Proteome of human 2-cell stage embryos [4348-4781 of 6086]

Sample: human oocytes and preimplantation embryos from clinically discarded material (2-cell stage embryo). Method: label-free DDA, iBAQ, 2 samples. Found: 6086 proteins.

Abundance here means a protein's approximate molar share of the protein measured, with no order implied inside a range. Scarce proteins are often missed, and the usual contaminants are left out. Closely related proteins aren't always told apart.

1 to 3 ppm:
- ABCC10 ATP-binding cassette sub-family C member 10
- ABCC5 ATP-binding cassette sub-family C member 5
- ABI2 Abl interactor 2
- ACIN1 Apoptotic chromatin condensation inducer in the nucleus
- ACSM3 Acyl-coenzyme A synthetase ACSM3, mitochondrial
- ACTN3 Alpha-actinin-3
- AFF1 AF4/FMR2 family member 1
- AFG2A ATPase family gene 2 protein homolog A
- AFG2B ATPase family gene 2 protein homolog B
- AGO3 Protein argonaute-3
- ALAD Delta-aminolevulinic acid dehydratase
- ALMS1 Centrosome-associated protein ALMS1
- AMD1 S-adenosylmethionine decarboxylase proenzyme
- ANAPC1 Anaphase-promoting complex subunit 1
- ANAPC5 Anaphase-promoting complex subunit 5
- ANKRD17 Ankyrin repeat domain-containing protein 17
- ANP32E Acidic leucine-rich nuclear phosphoprotein 32 family member E
- APAF1 Apoptotic protease-activating factor 1
- APIP Methylthioribulose-1-phosphate dehydratase
- ARFGAP2 ADP-ribosylation factor GTPase-activating protein 2
- ARHGAP12 Rho GTPase-activating protein 12
- ARHGAP35 Rho GTPase-activating protein 35
- ARHGAP39 Rho GTPase-activating protein 39
- ARHGEF26 Rho guanine nucleotide exchange factor 26
- ARMC8 Armadillo repeat-containing protein 8
- ASPM Abnormal spindle-like microcephaly-associated protein
- ATG2B Autophagy-related protein 2 homolog B
- ATP8A1 Phospholipid-transporting ATPase IA
- ATRX Transcriptional regulator ATRX
- B3GALT1 Beta-1,3-galactosyltransferase 1
- BARGIN Bargin
- BAZ2A Bromodomain adjacent to zinc finger domain protein 2A
- BBS7 BBSome complex member BBS7
- BCL9 B-cell CLL/lymphoma 9 protein
- BCOR BCL-6 corepressor
- BNIP3L BCL2/adenovirus E1B 19 kDa protein-interacting protein 3-like
- BORCS7 BLOC-1-related complex subunit 7
- BRK1 Protein BRICK1
- BTBD9 BTB/POZ domain-containing protein 9
- C18orf21 UPF0711 protein C18orf21
- C3orf38 Uncharacterized protein C3orf38
- C7orf25 UPF0415 protein C7orf25
- C9orf78 Splicing factor C9orf78
- CABLES1 CDK5 and ABL1 enzyme substrate 1
- CADM1 Cell adhesion molecule 1
- CALD1 Caldesmon
- CAMK2D Calcium/calmodulin-dependent protein kinase type II subunit delta
- CAMKK2 Calcium/calmodulin-dependent protein kinase kinase 2
- CARD11 Caspase recruitment domain-containing protein 11
- CC2D1B Coiled-coil and C2 domain-containing protein 1B
- CCDC14 Coiled-coil domain-containing protein 14
- CCPG1 Cell cycle progression protein 1
- CD200 OX-2 membrane glycoprotein
- CDK2AP1 Cyclin-dependent kinase 2-associated protein 1
- CDR2 Cerebellar degeneration-related protein 2
- CENATAC Centrosomal AT-AC splicing factor
- CENPC Centromere protein C
- CENPF Centromere protein F
- CFDP1 Craniofacial development protein 1
- CHAC2 Glutathione-specific gamma-glutamylcyclotransferase 2
- CHAMP1 Chromosome alignment-maintaining phosphoprotein 1
- CHD1L Chromodomain-helicase-DNA-binding protein 1-like
- CHD9 Chromodomain-helicase-DNA-binding protein 9
- CLCC1 Chloride channel CLIC-like protein 1
- CLDND1 Claudin domain-containing protein 1
- CLSTN1 Calsyntenin-1
- CNKSR2 Connector enhancer of kinase suppressor of ras 2
- CNOT9 CCR4-NOT transcription complex subunit 9
- COG2 Conserved oligomeric Golgi complex subunit 2
- COQ10B Coenzyme Q-binding protein COQ10 homolog B, mitochondrial
- CORO1A Coronin-1A
- CORO2A Coronin-2A
- COX6A1 Cytochrome c oxidase subunit 6A1, mitochondrial
- CRELD1 Protein disulfide isomerase CRELD1
- CROT Peroxisomal carnitine O-octanoyltransferase
- CTNNBL1 Beta-catenin-like protein 1
- CTR9 RNA polymerase-associated protein CTR9 homolog
- CTSH Pro-cathepsin H
- CXADR Coxsackievirus and adenovirus receptor
- DAB2IP Disabled homolog 2-interacting protein
- DCP1B mRNA-decapping enzyme 1B
- DDX42 ATP-dependent RNA helicase DDX42
- DDX60 Probable ATP-dependent RNA helicase DDX60
- DENND4B DENN domain-containing protein 4B
- DGKA Diacylglycerol kinase alpha
- DIAPH3 Protein diaphanous homolog 3
- DMXL1 DmX-like protein 1
- DNAJC16 DnaJ homolog subfamily C member 16
- DOCK4 Dedicator of cytokinesis protein 4
- DST Dystonin
- DSTYK Dual serine/threonine and tyrosine protein kinase
- DVL2 Segment polarity protein dishevelled homolog DVL-2
- DYNC2I1 Cytoplasmic dynein 2 intermediate chain 1
- EAPP E2F-associated phosphoprotein
- EDEM3 ER degradation-enhancing alpha-mannosidase-like protein 3
- EGLN1 Egl nine homolog 1
- EIF2B2 Translation initiation factor eIF2B subunit beta
- EIF2B4 Translation initiation factor eIF2B subunit delta
- EIF4A3 Eukaryotic initiation factor 4A-III
- EIF4G3 Eukaryotic translation initiation factor 4 gamma 3
- EML1 Echinoderm microtubule-associated protein-like 1
- EP300 Histone acetyltransferase p300
- EPB41L4B Band 4.1-like protein 4B
- EPPK1 Epiplakin
- EPS15 Epidermal growth factor receptor substrate 15
- ERI1 3'-5' exoribonuclease 1
- ESPN Espin
- EXOC1 Exocyst complex component 1
- EXOSC4 Exosome complex component RRP41
- FABP3 Fatty acid-binding protein, heart
- FAM120B Constitutive coactivator of peroxisome proliferator-activated receptor gamma
- FAM50A Protein FAM50A
- FANCD2 Fanconi anemia group D2 protein
- FBXO28 F-box only protein 28
- FBXO7 F-box only protein 7
- FBXW11 F-box/WD repeat-containing protein 11
- FCHO2 F-BAR domain only protein 2
- FCHSD1 F-BAR and double SH3 domains protein 1
- FIP1L1 Pre-mRNA 3'-end-processing factor FIP1
- FMR1 Fragile X messenger ribonucleoprotein 1
- FNBP4 Formin-binding protein 4
- FUT11 GDP-fucose protein O-fucosyltransferase 4
- GAB1 GRB2-associated-binding protein 1
- GALNT12 Polypeptide N-acetylgalactosaminyltransferase 12
- GAREM2 GRB2-associated and regulator of MAPK protein 2
- GBA1 Lysosomal acid glucosylceramidase
- GCC2 GRIP and coiled-coil domain-containing protein 2
- GDPD2 Glycerophosphoinositol inositolphosphodiesterase GDPD2
- GGA1 ADP-ribosylation factor-binding protein GGA1
- GOLGA4 Golgin subfamily A member 4
- GPHN Gephyrin
- GRAMD1B Protein Aster-B
- GRN Progranulin
- GSTA2/GSTA1/GSTA3 Glutathione S-transferase A2
- H1-0 Histone H1.0
- HAX1 HCLS1-associated protein X-1
- HCCS Holocytochrome c-type synthase
- HCFC1 Host cell factor 1
- HDX Highly divergent homeobox
- HECA Headcase protein homolog
- HEXIM1 Protein HEXIM1
- HINT3 Adenosine 5'-monophosphoramidase HINT3
- HIP1 Huntingtin-interacting protein 1
- HIRA Protein HIRA
- HK1 Hexokinase-1
- HMBS Porphobilinogen deaminase
- HNRNPLL Heterogeneous nuclear ribonucleoprotein L-like
- HPS6 BLOC-2 complex member HPS6
- HS6ST1 Heparan-sulfate 6-O-sulfotransferase 1
- HSPG2 Basement membrane-specific heparan sulfate proteoglycan core protein
- IFRD2 Interferon-related developmental regulator 2
- IFT22 Intraflagellar transport protein 22 homolog
- IGSF8 Immunoglobulin superfamily member 8
- INTS1 Integrator complex subunit 1
- IQCE IQ domain-containing protein E
- IQGAP3 Ras GTPase-activating-like protein IQGAP3
- ITGA3 Integrin alpha-3
- ITGA5 Integrin alpha-5
- ITGA7 Integrin alpha-7
- KAT5 Histone acetyltransferase KAT5
- KBTBD2 Kelch repeat and BTB domain-containing protein 2
- KCT2 Keratinocyte-associated transmembrane protein 2
- KIF11 Kinesin-like protein KIF11
- KIF18B Kinesin-like protein KIF18B
- KIF22 Kinesin-like protein KIF22
- KIF5A Kinesin heavy chain isoform 5A
- KIT Mast/stem cell growth factor receptor Kit
- KNDC1 Kinase non-catalytic C-lobe domain-containing protein 1
- KPNA1 Importin subunit alpha-5
- KRT7 Keratin, type II cytoskeletal 7
- LBR Delta(14)-sterol reductase LBR
- LCK Tyrosine-protein kinase Lck
- LIPG Endothelial lipase
- LRRC49 Leucine-rich repeat-containing protein 49
- LZTS2 Leucine zipper putative tumor suppressor 2
- MACO1 Macoilin
- MAD2L2 Mitotic spindle assembly checkpoint protein MAD2B
- MAGI3 Membrane-associated guanylate kinase, WW and PDZ domain-containing protein 3
- MALT1 Mucosa-associated lymphoid tissue lymphoma translocation protein 1
- MAP3K4 Mitogen-activated protein kinase kinase kinase 4
- MAP4K2 Mitogen-activated protein kinase kinase kinase kinase 2
- MAPK4 Mitogen-activated protein kinase 4
- MAPK9 Mitogen-activated protein kinase 9
- MAPKAP1 Target of rapamycin complex 2 subunit MAPKAP1
- MARCHF6 E3 ubiquitin-protein ligase MARCHF6
- MARK1 Serine/threonine-protein kinase MARK1
- MASTL Serine/threonine-protein kinase greatwall
- MBD3 Methyl-CpG-binding domain protein 3
- MCAM Cell surface glycoprotein MUC18
- MCM3AP Germinal-center associated nuclear protein
- MCMBP Mini-chromosome maintenance complex-binding protein
- MCRIP1 Mapk-regulated corepressor-interacting protein 1
- MEPCE 7SK snRNA methylphosphate capping enzyme
- METTL14 N(6)-adenosine-methyltransferase non-catalytic subunit METTL14
- METTL9 Protein-L-histidine N-pros-methyltransferase
- MICAL1 [F-actin]-monooxygenase MICAL1
- MIDN Midnolin
- MINDY1 Ubiquitin carboxyl-terminal hydrolase MINDY-1
- MMACHC Cyanocobalamin reductase / alkylcobalamin dealkylase
- MME Neprilysin
- MMP14 Matrix metalloproteinase-14
- MOCS3 Adenylyltransferase and sulfurtransferase MOCS3
- MORC2 ATPase MORC2
- MPHOSPH6 M-phase phosphoprotein 6
- MRPL15 Large ribosomal subunit protein uL15m
- MRPL36 Large ribosomal subunit protein bL36m
- MRPL50 Large ribosomal subunit protein mL50
- MTA1 Metastasis-associated protein MTA1
- MTARC1 Mitochondrial amidoxime-reducing component 1
- MTCL2 Microtubule cross-linking factor 2
- MTFMT Methionyl-tRNA formyltransferase, mitochondrial
- MTFR1 Mitochondrial fission regulator 1
- MTFR1L Mitochondrial fission regulator 1-like
- MTMR2 Phosphatidylinositol-3,5-bisphosphate 3-phosphatase MTMR2
- MYCBP2 E3 ubiquitin-protein ligase MYCBP2
- MYO18A Unconventional myosin-XVIIIa
- MYO19 Unconventional myosin-XIX
- MYO1D Unconventional myosin-Id
- N4BP2 NEDD4-binding protein 2
- NACAD NAC-alpha domain-containing protein 1
- NAP1L2 Nucleosome assembly protein 1-like 2
- NAT2 Arylamine N-acetyltransferase 2
- NBEAL2 Neurobeachin-like protein 2
- NCAN Neurocan core protein
- NCBP2 Nuclear cap-binding protein subunit 2
- NDUFAF5 Arginine-hydroxylase NDUFAF5, mitochondrial
- NEIL1 Endonuclease 8-like 1
- NELL2 Protein kinase C-binding protein NELL2
- NEO1 Neogenin
- NFATC3 Nuclear factor of activated T-cells, cytoplasmic 3
- NFRKB Nuclear factor related to kappa-B-binding protein
- NICOL1 NELL2-interacting cell ontogeny regulator 1
- NISCH Nischarin
- NLRX1 NLR family member X1
- NMD3 60S ribosomal export protein NMD3
- NOC2L Nucleolar complex protein 2 homolog
- NOC3L Nucleolar complex protein 3 homolog
- NOL8 Nucleolar protein 8
- NOP56 Nucleolar protein 56
- NOSIP Nitric oxide synthase-interacting protein
- NOTCH3 Neurogenic locus notch homolog protein 3
- NOVA2 RNA-binding protein Nova-2
- NSD1 Histone-lysine N-methyltransferase, H3 lysine-36 specific
- NUP153 Nuclear pore complex protein Nup153
- NUP160 Nuclear pore complex protein Nup160
- NUP88 Nuclear pore complex protein Nup88
- OIP5 Protein Mis18-beta
- ORC1 Origin recognition complex subunit 1
- OTUD6B Deubiquitinase OTUD6B
- OTX2 Homeobox protein OTX2
- PACSIN1 Protein kinase C and casein kinase substrate in neurons protein 1
- PANK1 Pantothenate kinase 1
- PANK2 Pantothenate kinase 2, mitochondrial
- PAPSS1 Bifunctional 3'-phosphoadenosine 5'-phosphosulfate synthase 1
- PARP4 Protein mono-ADP-ribosyltransferase PARP4
- PDCD2L Programmed cell death protein 2-like
- PDK2 [Pyruvate dehydrogenase (acetyl-transferring)] kinase isozyme 2, mitochondrial
- PDLIM3 PDZ and LIM domain protein 3
- PDS5B Sister chromatid cohesion protein PDS5 homolog B
- PHF19 PHD finger protein 19
- PHF21A PHD finger protein 21A
- PIF1 ATP-dependent DNA helicase PIF1
- PIGO GPI ethanolamine phosphate transferase 3, catalytic subunit
- PIK3C2A Phosphatidylinositol 4-phosphate 3-kinase C2 domain-containing subunit alpha
- PIK3CB Phosphatidylinositol 4,5-bisphosphate 3-kinase catalytic subunit beta isoform
- PLD3 5'-3' exonuclease PLD3
- PLEKHF2 Pleckstrin homology domain-containing family F member 2
- PLEKHG2 Pleckstrin homology domain-containing family G member 2
- PLXNA3 Plexin-A3
- PLXNB1 Plexin-B1
- PLXNB2 Plexin-B2
- PMS2 Mismatch repair endonuclease PMS2
- POGLUT2 Protein O-glucosyltransferase 2
- POGZ Pogo transposable element with ZNF domain
- POLR1B DNA-directed RNA polymerase I subunit RPA2
- PPIE Peptidyl-prolyl cis-trans isomerase E
- PPP1R21 Protein phosphatase 1 regulatory subunit 21
- PPP4R2 Serine/threonine-protein phosphatase 4 regulatory subunit 2
- PPP4R3A Serine/threonine-protein phosphatase 4 regulatory subunit 3A
- PPP4R3B Serine/threonine-protein phosphatase 4 regulatory subunit 3B
- PPRC1 Peroxisome proliferator-activated receptor gamma coactivator-related protein 1
- PPT1 Palmitoyl-protein thioesterase 1
- PREX2 Phosphatidylinositol 3,4,5-trisphosphate-dependent Rac exchanger 2 protein
- PRKAA1 5'-AMP-activated protein kinase catalytic subunit alpha-1
- PRKCB Protein kinase C beta type
- PRP4K Serine/threonine-protein kinase PRP4 homolog
- PRPF39 Pre-mRNA-processing factor 39
- PRRC2B Protein PRRC2B
- PSMB8 Proteasome subunit beta type-8
- PTCD2 Pentatricopeptide repeat-containing protein 2, mitochondrial
- PTDSS1 Phosphatidylserine synthase 1
- PTER N-acetyltaurine hydrolase
- PTPN13 Tyrosine-protein phosphatase non-receptor type 13
- PURA Transcriptional activator protein Pur-alpha
- PUS3 tRNA pseudouridine(38/39) synthase
- PXDN Peroxidasin homolog
- PXYLP1 2-phosphoxylose phosphatase 1
- R3HCC1L Coiled-coil domain-containing protein R3HCC1L
- RAB31 Ras-related protein Rab-31
- RAD51 DNA repair protein RAD51 homolog 1
- RAD51C DNA repair protein RAD51 homolog 3
- RASAL2 Ras GTPase-activating protein nGAP
- RBM38/RBM24 RNA-binding protein 38
- RBM42 RNA-binding protein 42
- RBM47 RNA-binding protein 47
- RCC1 Regulator of chromosome condensation
- RGPD2/RGPD1 RANBP2-like and GRIP domain-containing protein 2
- RIF1 Telomere-associated protein RIF1
- RIPOR2 Rho family-interacting cell polarization regulator 2
- RNF20 E3 ubiquitin-protein ligase BRE1A
- RNFT1 E3 ubiquitin-protein ligase RNFT1
- RPRD1A Regulation of nuclear pre-mRNA domain-containing protein 1A
- RPUSD4 Pseudouridylate synthase RPUSD4, mitochondrial
- RTF2 Replication termination factor 2
- RXRA Retinoic acid receptor RXR-alpha
- SAE1 SUMO-activating enzyme subunit 1
- SALL2 Sal-like protein 2
- SAMD4B Protein Smaug homolog 2
- SARG Specifically androgen-regulated gene protein
- SARM1 NAD(+) hydrolase SARM1
- SCLY Selenocysteine lyase
- SEC11A Signal peptidase complex catalytic subunit SEC11A
- SEC14L1 SEC14-like protein 1
- SEC24B Protein transport protein Sec24B
- SEPTIN5 Septin-5
- SERPING1 Plasma protease C1 inhibitor
- SETD1B Histone-lysine N-methyltransferase SETD1B
- SF3A2 Splicing factor 3A subunit 2
- SF3B4 Splicing factor 3B subunit 4
- SHROOM4 Protein Shroom4
- SKIC3 Superkiller complex protein 3
- SLC2A6 Solute carrier family 2, facilitated glucose transporter member 6
- SLC35F1 Solute carrier family 35 member F1
- SMARCE1 SWI/SNF-related matrix-associated actin-dependent regulator of chromatin subfamily E member 1
- SMG8 Nonsense-mediated mRNA decay factor SMG8
- SMYD3 Histone-lysine N-methyltransferase SMYD3
- SNAPIN SNARE-associated protein Snapin
- SNRNP27 U4/U6.U5 small nuclear ribonucleoprotein 27 kDa protein
- SNU13 NHP2-like protein 1
- SNX17 Sorting nexin-17
- SPAG1 Sperm-associated antigen 1
- SPECC1L Cytospin-A
- SPOUT1 28S rRNA (uridine-N(3))-methyltransferase
- SRPK1 SRSF protein kinase 1
- ST3GAL6 Type 2 lactosamine alpha-2,3-sialyltransferase
- STAP2 Signal-transducing adaptor protein 2
- STAT3 Signal transducer and activator of transcription 3
- STIL SCL-interrupting locus protein
- STIM2 Stromal interaction molecule 2
- STX10 Syntaxin-10
- SUOX Sulfite oxidase, mitochondrial
- SYNGR2 Synaptogyrin-2
- TAF4B Transcription initiation factor TFIID subunit 4B
- TARS3 Threonine--tRNA ligase 2, cytoplasmic
- TASOR Protein TASOR
- TBC1D2 TBC1 domain family member 2A
- TBC1D4 TBC1 domain family member 4
- TCN2 Transcobalamin-2
- TECPR2 Tectonin beta-propeller repeat-containing protein 2
- TENT4B Terminal nucleotidyltransferase 4B
- TEP1 Telomerase protein component 1
- TFCP2L1 Transcription factor CP2-like protein 1
- THADA tRNA (32-2'-O)-methyltransferase regulator THADA
- TIFA TRAF-interacting protein with FHA domain-containing protein A
- TIMM17B Mitochondrial import inner membrane translocase subunit Tim17-B
- TIMM23/TIMM23B Mitochondrial import inner membrane translocase subunit Tim23
- TJP3 Tight junction protein ZO-3
- TLNRD1 Talin rod domain-containing protein 1
- TMED4 Transmembrane emp24 domain-containing protein 4
- TMEM104 Transmembrane protein 104
- TMEM222 Transmembrane protein 222
- TOM1L2 TOM1-like protein 2
- TOMM40L Mitochondrial import receptor subunit TOM40B
- TOP2A DNA topoisomerase 2-alpha
- TOPBP1 DNA topoisomerase 2-binding protein 1
- TP53I3 Quinone oxidoreductase PIG3
- TPMT Thiopurine S-methyltransferase
- TPRN Taperin
- TRAF4 TNF receptor-associated factor 4
- TRAF7 E3 ubiquitin-protein ligase TRAF7
- TRAPPC12 Trafficking protein particle complex subunit 12
- TRIM36 E3 ubiquitin-protein ligase TRIM36
- TRMT10B tRNA methyltransferase 10 homolog B
- TRMT11 tRNA (guanine(10)-N(2))-methyltransferase TRMT11
- TRMT2B tRNA (uracil-5-)-methyltransferase homolog B
- TSC2 Tuberin
- TSC22D1 TSC22 domain family protein 1
- TTC28 Tetratricopeptide repeat protein 28
- TTC39A Tetratricopeptide repeat protein 39A
- TUBD1 Tubulin delta chain
- UBE4B Ubiquitin conjugation factor E4 B
- UBOX5 RING finger protein 37
- UNC45A Protein unc-45 homolog A
- UPF2 Regulator of nonsense transcripts 2
- UPF3A Regulator of nonsense transcripts 3A
- UPF3B Regulator of nonsense transcripts 3B
- USP32 Ubiquitin carboxyl-terminal hydrolase 32
- USP33 Ubiquitin carboxyl-terminal hydrolase 33
- USP38 Ubiquitin carboxyl-terminal hydrolase 38
- VPS13B Intermembrane lipid transfer protein VPS13B
- VRK3 Serine/threonine-protein kinase VRK3
- WDHD1 WD repeat and HMG-box DNA-binding protein 1
- WDR11 WD repeat-containing protein 11
- WDR13 WD repeat-containing protein 13
- WDR4 tRNA (guanine-N(7)-)-methyltransferase non-catalytic subunit WDR4
- WDR6 tRNA (34-2'-O)-methyltransferase regulator WDR6
- WDR62 WD repeat-containing protein 62
- WNK3 Serine/threonine-protein kinase WNK3
- WWP2 NEDD4-like E3 ubiquitin-protein ligase WWP2
- YPEL5 Protein yippee-like 5
- ZC3H3 Zinc finger CCCH domain-containing protein 3
- ZC3H7B Zinc finger CCCH domain-containing protein 7B
- ZFP14 Zinc finger protein 14 homolog
- ZGPAT Zinc finger CCCH-type with G patch domain-containing protein
- ZGRF1 5'-3' DNA helicase ZGRF1
- ZMYND11 Zinc finger MYND domain-containing protein 11
- ZNF24 Zinc finger protein 24
- ZNF292 Zinc finger protein 292
- ZNF318 Zinc finger protein 318
- ZNF326 DBIRD complex subunit ZNF326
- ZNF624 Zinc finger protein 624
- ZNF664 Zinc finger protein 664
- ZNF670 Zinc finger protein 670
- ZNF730 Putative zinc finger protein 730

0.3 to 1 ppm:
- AHNAK Neuroblast differentiation-associated protein AHNAK
- CCDC88C Protein Daple
- CCP110 Centriolar coiled-coil protein of 110 kDa
- CTBS Di-N-acetylchitobiase
- DUS3L tRNA-dihydrouridine(47) synthase [NAD(P)(+)]-like
- MACROH2A2 Core histone macro-H2A.2
- RPAP2 Putative RNA polymerase II subunit B1 CTD phosphatase RPAP2
- STN1 CST complex subunit STN1
- TMTC3 Protein O-mannosyl-transferase TMTC3
- UACA Uveal autoantigen with coiled-coil domains and ankyrin repeats